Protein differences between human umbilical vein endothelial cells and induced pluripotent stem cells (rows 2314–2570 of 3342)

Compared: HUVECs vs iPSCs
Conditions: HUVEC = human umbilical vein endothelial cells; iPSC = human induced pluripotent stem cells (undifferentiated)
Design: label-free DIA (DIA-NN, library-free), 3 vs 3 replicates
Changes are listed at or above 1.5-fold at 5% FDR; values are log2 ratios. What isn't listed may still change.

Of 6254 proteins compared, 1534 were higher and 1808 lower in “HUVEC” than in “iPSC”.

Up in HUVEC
Beta-hexosaminidase subunit beta (HEXB) [P07686] [+1.5, 3/3 agree, q=0.006]
Nucleobindin-1 (NUCB1) [Q02818] [+1.5, 3/3 agree, q=0.02]
NADH-cytochrome b5 reductase 1 (CYB5R1) [Q9UHQ9] [+1.5, 3/3 agree, q=0.001]
Butyrophilin subfamily 2 member A1 (BTN2A1) [Q7KYR7] [+1.5, 3/3 agree, q=0.01]
Dynactin subunit 1 (DCTN1) [Q14203] [+1.5, 3/3 agree, q=0.0008]
Aldo-keto reductase family 1 member C3 (AKR1C3) [P42330] [+1.5, 3/3 agree, q=0.02]
Phosphoglycerate kinase 2 (PGK2) [P07205] [+1.5, 2/2 agree, q=0.02]
Trifunctional enzyme subunit beta, mitochondrial (HADHB) [P55084] [+1.5, 3/3 agree, q=0.0005]
TBC1 domain family member 24 (TBC1D24) [Q9ULP9] [+1.4, 3/3 agree, q=0.003]
Dynactin subunit 6 (DCTN6) [O00399] [+1.4, 3/3 agree, q=0.005]
Tubulin alpha-3C chain (TUBA3C/TUBA3D/TUBA3E/…) [P0DPH7] [+1.4, 3/3 agree, q=0.007]
Polypeptide N-acetylgalactosaminyltransferase 1 (GALNT1) [Q10472] [+1.4, 3/3 agree, q=0.002]
Large ribosomal subunit protein mL66 (MRPS18A) [Q9NVS2] [+1.4, 3/3 agree, q=0.02]
E3 ubiquitin-protein ligase TRAF7 (TRAF7) [Q6Q0C0] [+1.4, 3/3 agree, q=0.01]
Sorting nexin-17 (SNX17) [Q15036] [+1.4, 3/3 agree, q=0.004]
Ankyrin repeat domain-containing protein 50 (ANKRD50) [Q9ULJ7] [+1.4, 3/3 agree, q=0.004]
Tyrosine-protein kinase CSK (CSK) [P41240] [+1.4, 3/3 agree, q=0.009]
Transmembrane protein 43 (TMEM43) [Q9BTV4] [+1.4, 3/3 agree, q=0.002]
2',5'-phosphodiesterase 12 (PDE12) [Q6L8Q7] [+1.4, 3/3 agree, q=0.002]
Carboxymethylenebutenolidase homolog (CMBL) [Q96DG6] [+1.4, 3/3 agree, q=0.009]
E3 ubiquitin-protein ligase RNF31 (RNF31) [Q96EP0] [+1.4, 3/3 agree, q=0.02]
Neurobeachin-like protein 2 (NBEAL2) [Q6ZNJ1] [+1.4, 3/3 agree, q=0.01]
Ubiquitin carboxyl-terminal hydrolase 15 (USP15) [Q9Y4E8] [+1.4, 3/3 agree, q=0.003]
Serine/threonine-protein kinase MRCK beta (CDC42BPB) [Q9Y5S2] [+1.4, 3/3 agree, q=0.002]
Glutathione synthetase (GSS) [P48637] [+1.4, 3/3 agree, q=0.02]
Interferon-induced, double-stranded RNA-activated protein kinase (EIF2AK2) [P19525] [+1.4, 3/3 agree, q=0.004]
Vacuolar protein sorting-associated protein 26A (VPS26A) [O75436] [+1.4, 3/3 agree, q=0.003]
Fatty acid desaturase 3 (FADS3) [Q9Y5Q0] [+1.4, 3/3 agree, q=0.007]
DnaJ homolog subfamily C member 1 (DNAJC1) [Q96KC8] [+1.4, 3/3 agree, q=0.003]
ATP-dependent 6-phosphofructokinase, liver type (PFKL) [P17858] [+1.4, 3/3 agree, q=0.02]
Kinesin light chain 1 (KLC1) [Q07866] [+1.4, 3/3 agree, q=0.002]
Kelch-like protein 22 (KLHL22) [Q53GT1] [+1.4, 3/3 agree, q=0.03]
Microtubule cross-linking factor 1 (MTCL1) [Q9Y4B5] [+1.4, 3/3 agree, q=0.02]
Sorting nexin-1 (SNX1) [Q13596] [+1.4, 3/3 agree, q=0.003]
Autophagy-related protein 2 homolog B (ATG2B) [Q96BY7] [+1.4, 3/3 agree, q=0.02]
Arylsulfatase A (ARSA) [P15289] [+1.4, 3/3 agree, q=0.03]
Fasciculation and elongation protein zeta-2 (FEZ2) [Q9UHY8] [+1.4, 3/3 agree, q=0.05]
Ribosomal protein S6 kinase beta-1 (RPS6KB1) [P23443] [+1.4, 3/3 agree, q=0.02]
Unconventional myosin-Ie (MYO1E) [Q12965] [+1.4, 3/3 agree, q=0.01]
TBC1 domain family member 10B (TBC1D10B) [Q4KMP7] [+1.4, 3/3 agree, q=0.01]
Peroxisomal acyl-coenzyme A oxidase 1 (ACOX1) [Q15067] [+1.4, 3/3 agree, q=0.003]
V-type proton ATPase subunit G 1 (ATP6V1G1) [O75348] [+1.4, 3/3 agree, q=0.002]
PX domain-containing protein kinase-like protein (PXK) [Q7Z7A4] [+1.4, 3/3 agree, q=0.01]
Soluble calcium-activated nucleotidase 1 (CANT1) [Q8WVQ1] [+1.4, 3/3 agree, q=0.02]
Active breakpoint cluster region-related protein (ABR) [Q12979] [+1.4, 3/3 agree, q=0.02]
Neurogenic locus notch homolog protein 1 (NOTCH1) [P46531] [+1.4, 3/3 agree, q=0.01]
Lipase maturation factor 2 (LMF2) [Q9BU23] [+1.4, 3/3 agree, q=0.003]
Protein DPCD (DPCD) [Q9BVM2] [+1.4, 3/3 agree, q=0.007]
Tyrosine-protein phosphatase non-receptor type 1 (PTPN1) [P18031] [+1.4, 3/3 agree, q=0.003]
Alpha-N-acetylgalactosaminidase (NAGA) [P17050] [+1.4, 3/3 agree, q=0.01]
EF-hand domain-containing protein D2 (EFHD2) [Q96C19] [+1.4, 3/3 agree, q=0.002]
COMM domain-containing protein 1 (COMMD1) [Q8N668] [+1.4, 3/3 agree, q=0.01]
Tetratricopeptide repeat protein 9C (TTC9C) [Q8N5M4] [+1.4, 3/3 agree, q=0.01]
Very long-chain specific acyl-CoA dehydrogenase, mitochondrial (ACADVL) [P49748] [+1.4, 3/3 agree, q=0.003]
Neurabin-2 (PPP1R9B) [Q96SB3] [+1.4, 3/3 agree, q=0.009]
Beta-centractin (ACTR1B/ACTR1A) [P42025] [+1.4, 3/3 agree, q=0.0009]
Putative WAS protein family homolog 3 (WASH3P/WASH2P) [C4AMC7] [+1.4, 3/3 agree, q=0.05]
Glucose 1,6-bisphosphate synthase (PGM2L1) [Q6PCE3] [+1.4, 3/3 agree, q=0.03]
Cdc42 effector protein 3 (CDC42EP3) [Q9UKI2] [+1.4, 3/3 agree, q=0.03]
BTB/POZ domain-containing protein 10 (BTBD10) [Q9BSF8] [+1.4, 3/3 agree, q=0.02]
Nuclear receptor-binding protein (NRBP1) [Q9UHY1] [+1.4, 3/3 agree, q=0.004]
RecQ-like DNA helicase BLM (BLM) [P54132] [+1.4, 3/3 agree, q=0.02]
Vasodilator-stimulated phosphoprotein (VASP) [P50552] [+1.4, 3/3 agree, q=0.002]
Golgin subfamily A member 4 (GOLGA4) [Q13439] [+1.4, 3/3 agree, q=0.005]
C-type mannose receptor 2 (MRC2) [Q9UBG0] [+1.4, 3/3 agree, q=0.008]
Protein RER1 (RER1) [O15258] [+1.4, 3/3 agree, q=0.005]
EF-hand calcium-binding domain-containing protein 14 (EFCAB14) [O75071] [+1.4, 3/3 agree, q=0.02]
Citrate synthase, mitochondrial (CS) [O75390] [+1.4, 3/3 agree, q=0.0007]
AP-5 complex subunit zeta-1 (AP5Z1) [O43299] [+1.3, 3/3 agree, q=0.02]
Solute carrier family 35 member E1 (SLC35E1) [Q96K37] [+1.3, 3/3 agree, q=0.006]
Eukaryotic elongation factor 2 kinase (EEF2K) [O00418] [+1.3, 3/3 agree, q=0.04]
Prostaglandin reductase 1 (PTGR1) [Q14914] [+1.3, 3/3 agree, q=0.05]
PDZ and LIM domain protein 1 (PDLIM1) [O00151] [+1.3, 3/3 agree, q=0.008]
Mannose-1-phosphate guanylyltransferase regulatory subunit alpha (GMPPA) [Q96IJ6] [+1.3, 3/3 agree, q=0.01]
E3 ubiquitin-protein ligase ZNF598 (ZNF598) [Q86UK7] [+1.3, 3/3 agree, q=0.003]
Tripartite motif-containing protein 5 (TRIM5) [Q9C035] [+1.3, 3/3 agree, q=0.02]
Endoplasmic reticulum lectin 1 (ERLEC1) [Q96DZ1] [+1.3, 3/3 agree, q=0.006]
Biliverdin reductase A (BLVRA) [P53004] [+1.3, 3/3 agree, q=0.009]
Protein transport protein Sec61 subunit gamma (SEC61G) [P60059] [+1.3, 3/3 agree, q=0.01]
Enoyl-CoA delta isomerase 2 (ECI2) [O75521] [+1.3, 3/3 agree, q=0.009]
Cullin-5 (CUL5) [Q93034] [+1.3, 3/3 agree, q=0.007]
WD repeat-containing protein 13 (WDR13) [Q9H1Z4] [+1.3, 3/3 agree, q=0.01]
Small G protein signaling modulator 3 (SGSM3) [Q96HU1] [+1.3, 3/3 agree, q=0.01]
Receptor-binding cancer antigen expressed on SiSo cells (EBAG9) [O00559] [+1.3, 3/3 agree, q=0.009]
NHL repeat-containing protein 2 (NHLRC2) [Q8NBF2] [+1.3, 3/3 agree, q=0.02]
Protein transport protein Sec24B (SEC24B) [O95487] [+1.3, 3/3 agree, q=0.002]
Alpha-ketoglutarate dehydrogenase component 4 (KGD4) [P82909] [+1.3, 3/3 agree, q=0.002]
Cdc42-interacting protein 4 (TRIP10) [Q15642] [+1.3, 3/3 agree, q=0.01]
Rab GDP dissociation inhibitor alpha (GDI1) [P31150] [+1.3, 3/3 agree, q=0.04]
Activating signal cointegrator 1 complex subunit 2 (ASCC2) [Q9H1I8] [+1.3, 3/3 agree, q=0.005]
Cytospin-A (SPECC1L) [Q69YQ0] [+1.3, 3/3 agree, q=0.02]
Protein phosphatase PTC7 homolog (PPTC7) [Q8NI37] [+1.3, 3/3 agree, q=0.006]
UBX domain-containing protein 1 (UBXN1) [Q04323] [+1.3, 3/3 agree, q=0.008]
SH3KBP1-binding protein 1 (SHKBP1/KCTD3) [Q8TBC3] [+1.3, 3/3 agree, q=0.01]
Ubiquitin carboxyl-terminal hydrolase 47 (USP47) [Q96K76] [+1.3, 3/3 agree, q=0.01]
Cytochrome c oxidase assembly factor 3 homolog, mitochondrial (COA3) [Q9Y2R0] [+1.3, 3/3 agree, q=0.03]
Saccharopine dehydrogenase-like oxidoreductase (SCCPDH) [Q8NBX0] [+1.3, 3/3 agree, q=0.001]
NADPH:adrenodoxin oxidoreductase, mitochondrial (FDXR) [P22570] [+1.3, 3/3 agree, q=0.004]
Palmitoyl-protein thioesterase ABHD10, mitochondrial (ABHD10) [Q9NUJ1] [+1.3, 3/3 agree, q=0.001]
RUN and FYVE domain-containing protein 1 (RUFY1) [Q96T51] [+1.3, 3/3 agree, q=0.02]
Protein NCBP2AS2 (NCBP2AS2) [Q69YL0] [+1.3, 3/3 agree, q=0.03]
Myotubularin (MTM1) [Q13496] [+1.3, 3/3 agree, q=0.01]
Carnitine O-acetyltransferase (CRAT) [P43155] [+1.3, 3/3 agree, q=0.01]
ER lumen protein-retaining receptor 2 (KDELR2) [P33947] [+1.3, 3/3 agree, q=0.004]
Peptidyl-prolyl cis-trans isomerase FKBP5 (FKBP5) [Q13451] [+1.3, 3/3 agree, q=0.003]
Microtubule-associated protein 1 light chain 3 alpha (MAP1LC3A) [Q9H492] [+1.3, 3/3 agree, q=0.007]
Annexin A7 (ANXA7) [P20073] [+1.3, 3/3 agree, q=0.02]
Y-box-binding protein 3 (YBX3) [P16989] [+1.3, 3/3 agree, q=0.005]
Long-chain fatty acid transport protein 4 (SLC27A4) [Q6P1M0] [+1.3, 3/3 agree, q=0.006]
Dynamin-1-like protein (DNM1L) [O00429] [+1.3, 3/3 agree, q=0.009]
tRNA-splicing endonuclease subunit Sen34 (TSEN34) [Q9BSV6] [+1.3, 3/3 agree, q=0.01]
TBC1 domain family member 23 (TBC1D23) [Q9NUY8] [+1.3, 3/3 agree, q=0.02]
Ubiquitin-like FUBI-ribosomal protein eS30 fusion protein (FAU) [P62861] [+1.3, 3/3 agree, q=0.007]
Vacuolar-sorting protein SNF8 (SNF8) [Q96H20] [+1.3, 3/3 agree, q=0.03]
Actin-related protein 2/3 complex subunit 4 (ARPC4) [P59998] [+1.3, 3/3 agree, q=0.002]
Actin-related protein 10 (ACTR10) [Q9NZ32] [+1.3, 3/3 agree, q=0.005]
Lysosomal phospholipase A and acyltransferase (PLA2G15) [Q8NCC3] [+1.3, 3/3 agree, q=0.006]
Constitutive coactivator of PPAR-gamma-like protein 2 (FAM120C) [Q9NX05] [+1.3, 3/3 agree, q=0.01]
Septin-8 (SEPTIN8) [Q92599] [+1.3, 3/3 agree, q=0.002]
Destrin (DSTN) [P60981] [+1.3, 3/3 agree, q=0.02]
Protein FRA10AC1 (FRA10AC1) [Q70Z53] [+1.3, 2/2 agree, q=0.04]
Mitogen-activated protein kinase kinase kinase kinase 4 (MAP4K4) [O95819] [+1.3, 3/3 agree, q=0.002]
NADH dehydrogenase [ubiquinone] 1 beta subcomplex subunit 10 (NDUFB10) [O96000] [+1.3, 3/3 agree, q=0.007]
WD repeat-containing protein 11 (WDR11) [Q9BZH6] [+1.3, 3/3 agree, q=0.008]
OCIA domain-containing protein 2 (OCIAD2) [Q56VL3] [+1.3, 3/3 agree, q=0.006]
Dynactin subunit 2 (DCTN2) [Q13561] [+1.3, 3/3 agree, q=0.005]
D-glutamate cyclase, mitochondrial (DGLUCY) [Q7Z3D6] [+1.3, 3/3 agree, q=0.02]
Cartilage-associated protein (CRTAP) [O75718] [+1.3, 3/3 agree, q=0.007]
Uveal autoantigen with coiled-coil domains and ankyrin repeats (UACA) [Q9BZF9] [+1.3, 3/3 agree, q=0.02]

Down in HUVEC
DnaJ homolog subfamily B member 6 (DNAJB6) [O75190] [-1.5, 3/3 agree, q=0.001]
Cell division cycle and apoptosis regulator protein 1 (CCAR1) [Q8IX12] [-1.5, 3/3 agree, q=0.004]
Cullin-4A (CUL4A) [Q13619] [-1.5, 3/3 agree, q=0.002]
C-terminal-binding protein 2 (CTBP2) [P56545] [-1.5, 3/3 agree, q=0.002]
ATP-dependent DNA helicase DDX31 (DDX31) [Q9H8H2] [-1.5, 3/3 agree, q=0.02]
Pleiotropic regulator 1 (PLRG1) [O43660] [-1.5, 3/3 agree, q=0.006]
Cell growth-regulating nucleolar protein (LYAR) [Q9NX58] [-1.5, 3/3 agree, q=0.008]
S-adenosyl-L-methionine-dependent tRNA 4-demethylwyosine synthase TYW1 (TYW1) [Q9NV66] [-1.5, 2/2 agree, q=0.01]
Histone acetyltransferase KAT8 (KAT8) [Q9H7Z6] [-1.5, 2/2 agree, q=0.02]
E3 ubiquitin-protein ligase RING1 (RING1/RNF2) [Q06587] [-1.5, 3/3 agree, q=0.006]
NIF3-like protein 1 (NIF3L1) [Q9GZT8] [-1.5, 3/3 agree, q=0.003]
Platelet-activating factor acetylhydrolase IB subunit alpha1 (PAFAH1B3) [Q15102] [-1.5, 3/3 agree, q=0.001]
DDB1- and CUL4-associated factor 1 (DCAF1) [Q9Y4B6] [-1.5, 3/3 agree, q=0.003]
Protein-S-isoprenylcysteine O-methyltransferase (ICMT) [O60725] [-1.5, 3/3 agree, q=0.02]
Smad nuclear-interacting protein 1 (SNIP1) [Q8TAD8] [-1.5, 3/3 agree, q=0.007]
Nucleolar GTP-binding protein 2 (GNL2) [Q13823] [-1.5, 3/3 agree, q=0.01]
Alpha-aminoadipic semialdehyde dehydrogenase (ALDH7A1) [P49419] [-1.5, 3/3 agree, q=0.001]
INO80 complex subunit C (INO80C) [Q6PI98] [-1.5, 3/3 agree, q=0.02]
Lysophospholipase D GDPD1 (GDPD1) [Q8N9F7] [-1.5, 3/3 agree, q=0.04]
DNA-dependent protein kinase catalytic subunit (PRKDC) [P78527] [-1.5, 3/3 agree, q=0.001]
Peroxisomal ATPase PEX1 (PEX1) [O43933] [-1.5, 3/3 agree, q=0.006]
Neurofibromin (NF1) [P21359] [-1.5, 2/2 agree, q=0.04]
Mitochondrial tRNA methylthiotransferase CDK5RAP1 (CDK5RAP1) [Q96SZ6] [-1.5, 2/2 agree, q=0.02]
DNA topoisomerase 3-beta-1 (TOP3B) [O95985] [-1.5, 3/3 agree, q=0.04]
Integrator complex subunit 7 (INTS7) [Q9NVH2] [-1.5, 3/3 agree, q=0.006]
Propionyl-CoA carboxylase alpha chain, mitochondrial (PCCA) [P05165] [-1.5, 3/3 agree, q=0.02]
Protein FAM133B (FAM133B) [Q5BKY9] [-1.5, 2/2 agree, q=0.03]
Bifunctional purine biosynthesis protein ATIC (ATIC) [P31939] [-1.5, 3/3 agree, q=0.004]
GPI-anchor transamidase component PIGU (PIGU) [Q9H490] [-1.5, 3/3 agree, q=0.005]
U2 small nuclear ribonucleoprotein B'' (SNRPB2) [P08579] [-1.5, 3/3 agree, q=0.005]
Small nuclear ribonucleoprotein Sm D2 (SNRPD2) [P62316] [-1.5, 3/3 agree, q=0.001]
Pre-mRNA-splicing factor RBM22 (RBM22) [Q9NW64] [-1.5, 3/3 agree, q=0.007]
Transcriptional regulator ATRX (ATRX) [P46100] [-1.5, 3/3 agree, q=0.02]
Spliceosome RNA helicase DDX39B (DDX39B) [Q13838] [-1.4, 3/3 agree, q=0.004]
Protein IWS1 homolog (IWS1) [Q96ST2] [-1.4, 3/3 agree, q=0.003]
GATOR2 complex protein WDR59 (WDR59) [Q6PJI9] [-1.4, 3/3 agree, q=0.01]
Neuroguidin (NGDN) [Q8NEJ9] [-1.4, 3/3 agree, q=0.009]
High mobility group protein B2 (HMGB2) [P26583] [-1.4, 3/3 agree, q=0.003]
Transportin-3 (TNPO3) [Q9Y5L0] [-1.4, 3/3 agree, q=0.002]
18S rRNA (guanine-N(7))-methyltransferase (BUD23) [O43709] [-1.4, 3/3 agree, q=0.01]
Aldehyde dehydrogenase family 3 member A2 (ALDH3A2) [P51648] [-1.4, 3/3 agree, q=0.002]
Heterogeneous nuclear ribonucleoprotein D0 (HNRNPD) [Q14103] [-1.4, 3/3 agree, q=0.002]
Protein canopy homolog 3 (CNPY3) [Q9BT09] [-1.4, 3/3 agree, q=0.003]
Thioredoxin-like protein 4A (TXNL4A) [P83876] [-1.4, 3/3 agree, q=0.002]
Proliferating cell nuclear antigen (PCNA) [P12004] [-1.4, 3/3 agree, q=0.001]
Protein TASOR (TASOR) [Q9UK61] [-1.4, 3/3 agree, q=0.01]
PCI domain-containing protein 2 (PCID2) [Q5JVF3] [-1.4, 3/3 agree, q=0.002]
Protein NipSnap homolog 1 (NIPSNAP1) [Q9BPW8] [-1.4, 3/3 agree, q=0.006]
Cation-independent mannose-6-phosphate receptor (IGF2R) [P11717] [-1.4, 3/3 agree, q=0.003]
Small ubiquitin-related modifier 5 (SUMO1P1/SUMO1) [G2XKQ0] [-1.4, 3/3 agree, q=0.008]
Glutamine synthetase (GLUL) [P15104] [-1.4, 3/3 agree, q=0.03]
Nucleolin (NCL) [P19338] [-1.4, 3/3 agree, q=0.004]
Glutamine--fructose-6-phosphate aminotransferase [isomerizing] 2 (GFPT2) [O94808] [-1.4, 3/3 agree, q=0.005]
Plakophilin-2 (PKP2) [Q99959] [-1.4, 2/2 agree, q=0.03]
RNA-binding protein 8A (RBM8A) [Q9Y5S9] [-1.4, 3/3 agree, q=0.006]
Probable proline--tRNA ligase, mitochondrial (PARS2) [Q7L3T8] [-1.4, 3/3 agree, q=0.006]
Nuclear pore complex protein Nup50 (NUP50) [Q9UKX7] [-1.4, 3/3 agree, q=0.008]
Adhesion G protein-coupled receptor L2 (ADGRL2) [O95490] [-1.4, 3/3 agree, q=0.002]
Nuclear RNA export factor 1 (NXF1) [Q9UBU9] [-1.4, 3/3 agree, q=0.004]
Ribosome production factor 1 (RPF1) [Q9H9Y2] [-1.4, 3/3 agree, q=0.01]
H/ACA ribonucleoprotein complex subunit DKC1 (DKC1) [O60832] [-1.4, 3/3 agree, q=0.005]
ATP-dependent RNA helicase DDX24 (DDX24) [Q9GZR7] [-1.4, 3/3 agree, q=0.006]
Nuclear pore complex protein Nup107 (NUP107) [P57740] [-1.4, 3/3 agree, q=0.004]
DNA-directed RNA polymerase III subunit RPC2 (POLR3B) [Q9NW08] [-1.4, 3/3 agree, q=0.02]
Hsp70-binding protein 1 (HSPBP1) [Q9NZL4] [-1.4, 3/3 agree, q=0.02]
eIF-2-alpha kinase GCN2 (EIF2AK4) [Q9P2K8] [-1.4, 3/3 agree, q=0.03]
RNA-binding protein 10 (RBM10) [P98175] [-1.4, 3/3 agree, q=0.01]
Ubiquitin carboxyl-terminal hydrolase isozyme L5 (UCHL5) [Q9Y5K5] [-1.4, 3/3 agree, q=0.003]
Pre-mRNA-splicing factor SYF1 (XAB2) [Q9HCS7] [-1.4, 3/3 agree, q=0.01]
Exportin-5 (XPO5) [Q9HAV4] [-1.4, 3/3 agree, q=0.003]
Pre-mRNA-processing factor 40 homolog A (PRPF40A) [O75400] [-1.4, 3/3 agree, q=0.003]
DNA polymerase delta subunit 2 (POLD2) [P49005] [-1.4, 3/3 agree, q=0.005]
Alpha-globin transcription factor CP2 (TFCP2) [Q12800] [-1.4, 3/3 agree, q=0.002]
Oxidoreductase NAD-binding domain-containing protein 1 (OXNAD1) [Q96HP4] [-1.4, 3/3 agree, q=0.009]
Serine/arginine-rich splicing factor 1 (SRSF1) [Q07955] [-1.4, 3/3 agree, q=0.005]
Selenide, water dikinase 1 (SEPHS1) [P49903] [-1.4, 3/3 agree, q=0.002]
High mobility group protein B3 (HMGB3) [O15347] [-1.4, 3/3 agree, q=0.0008]
Regulator of chromosome condensation (RCC1) [P18754] [-1.4, 3/3 agree, q=0.01]
Electrogenic aspartate/glutamate antiporter SLC25A13, mitochondrial (SLC25A13) [Q9UJS0] [-1.4, 3/3 agree, q=0.001]
Atlastin-2 (ATL2) [Q8NHH9] [-1.4, 3/3 agree, q=0.005]
Dimethyladenosine transferase 1, mitochondrial (TFB1M) [Q8WVM0] [-1.4, 3/3 agree, q=0.02]
Serine/threonine-protein kinase PRP4 homolog (PRP4K) [Q13523] [-1.4, 3/3 agree, q=0.02]
Guanine nucleotide-binding protein-like 3 (GNL3) [Q9BVP2] [-1.4, 3/3 agree, q=0.005]
Nuclear pore complex protein Nup88 (NUP88) [Q99567] [-1.4, 3/3 agree, q=0.006]
Protein mago nashi homolog (MAGOH/MAGOHB) [P61326] [-1.4, 3/3 agree, q=0.004]
Haloacid dehalogenase-like hydrolase domain-containing 5 (HDHD5) [Q9BXW7] [-1.4, 3/3 agree, q=0.01]
TELO2-interacting protein 1 homolog (TTI1) [O43156] [-1.4, 3/3 agree, q=0.03]
Peroxisomal multifunctional enzyme type 2 (HSD17B4) [P51659] [-1.4, 3/3 agree, q=0.003]
Pre-mRNA-splicing factor 38B (PRPF38B) [Q5VTL8] [-1.4, 3/3 agree, q=0.005]
DNA polymerase subunit gamma-1 (POLG) [P54098] [-1.4, 3/3 agree, q=0.04]
U3 small nucleolar ribonucleoprotein protein MPP10 (MPHOSPH10) [O00566] [-1.4, 3/3 agree, q=0.01]
Dolichyl-diphosphooligosaccharide--protein glycosyltransferase subunit TUSC3 (TUSC3) [Q13454] [-1.4, 3/3 agree, q=0.02]
Zinc finger protein 830 (ZNF830) [Q96NB3] [-1.4, 3/3 agree, q=0.04]
Mitotic spindle assembly checkpoint protein MAD1 (MAD1L1) [Q9Y6D9] [-1.4, 3/3 agree, q=0.007]
Ribosome biogenesis protein BOP1 (BOP1) [Q14137] [-1.4, 3/3 agree, q=0.02]
U6 snRNA-associated Sm-like protein LSm6 (LSM6) [P62312] [-1.4, 3/3 agree, q=0.007]
Chromobox protein homolog 3 (CBX3) [Q13185] [-1.4, 3/3 agree, q=0.008]
Biorientation of chromosomes in cell division protein 1-like 1 (BOD1L1) [Q8NFC6] [-1.3, 3/3 agree, q=0.007]
Ribosome biogenesis regulatory protein homolog (RRS1) [Q15050] [-1.3, 3/3 agree, q=0.01]
Protein MAK16 homolog (MAK16) [Q9BXY0] [-1.3, 3/3 agree, q=0.01]
Neprilysin (MME) [P08473] [-1.3, 3/3 agree, q=0.03]
Elongator complex protein 2 (ELP2) [Q6IA86] [-1.3, 3/3 agree, q=0.02]
Acetyl-CoA carboxylase 1 (ACACA) [Q13085] [-1.3, 3/3 agree, q=0.002]
Integrator complex subunit 5 (INTS5) [Q6P9B9] [-1.3, 3/3 agree, q=0.01]
Pre-mRNA-processing factor 19 (PRPF19) [Q9UMS4] [-1.3, 3/3 agree, q=0.004]
Bcl-2-associated transcription factor 1 (BCLAF1) [Q9NYF8] [-1.3, 3/3 agree, q=0.01]
Transcription elongation regulator 1 (TCERG1) [O14776] [-1.3, 3/3 agree, q=0.004]
Afadin (AFDN) [P55196] [-1.3, 3/3 agree, q=0.002]
Equilibrative nucleoside transporter 1 (SLC29A1) [Q99808] [-1.3, 3/3 agree, q=0.003]
Pre-mRNA-processing factor 6 (PRPF6) [O94906] [-1.3, 3/3 agree, q=0.006]
Mitochondrial import inner membrane translocase subunit TIM14 (DNAJC19) [Q96DA6] [-1.3, 3/3 agree, q=0.003]
Helicase ARIP4 (RAD54L2) [Q9Y4B4] [-1.3, 2/2 agree, q=0.05]
Thioredoxin domain-containing protein 12 (TXNDC12) [O95881] [-1.3, 3/3 agree, q=0.007]
Bromodomain-containing protein 9 (BRD9) [Q9H8M2] [-1.3, 3/3 agree, q=0.02]
Protein unc-119 homolog A (UNC119) [Q13432] [-1.3, 3/3 agree, q=0.03]
Casein kinase I isoform gamma-2 (CSNK1G2) [P78368] [-1.3, 3/3 agree, q=0.05]
Short/branched chain specific acyl-CoA dehydrogenase, mitochondrial (ACADSB) [P45954] [-1.3, 3/3 agree, q=0.01]
Nucleoporin Nup43 (NUP43) [Q8NFH3] [-1.3, 3/3 agree, q=0.005]
GRIP and coiled-coil domain-containing protein 2 (GCC2) [Q8IWJ2] [-1.3, 3/3 agree, q=0.03]
RNA polymerase II-associated factor 1 homolog (PAF1) [Q8N7H5] [-1.3, 3/3 agree, q=0.009]
GTP-binding protein 8 (GTPBP8) [Q8N3Z3] [-1.3, 3/3 agree, q=0.03]
60S ribosome subunit biogenesis protein NIP7 homolog (NIP7) [Q9Y221] [-1.3, 3/3 agree, q=0.01]
Alpha-2-macroglobulin receptor-associated protein (LRPAP1) [P30533] [-1.3, 3/3 agree, q=0.004]
Histone-lysine N-methyltransferase SETD1A (SETD1A) [O15047] [-1.3, 3/3 agree, q=0.01]
Gamma-enolase (ENO2) [P09104] [-1.3, 3/3 agree, q=0.02]
5'-3' exoribonuclease 2 (XRN2) [Q9H0D6] [-1.3, 3/3 agree, q=0.009]
DNA polymerase subunit gamma-2 (POLG2) [Q9UHN1] [-1.3, 3/3 agree, q=0.005]
Integrator complex subunit 11 (INTS11) [Q5TA45] [-1.3, 3/3 agree, q=0.01]